BT_1054, DNA 3'-5' helicase, Bacteroides thetaiotaomicron

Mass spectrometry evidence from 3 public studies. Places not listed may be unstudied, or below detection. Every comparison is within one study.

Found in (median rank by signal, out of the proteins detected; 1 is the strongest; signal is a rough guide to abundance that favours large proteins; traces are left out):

cultured cells; rank 820 of 2000 (3 studies, 250 to 1200)
cultured cells (Bacteroides thetaiotaomicron with Agathobacter rectalis); rank 1200 of 2000 (1 study)

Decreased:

whole cells of Bacteroides thetaiotaomicron VPI-5482; BT1221 (G6PDH) deletion vs wild type: 1.5x (n=6)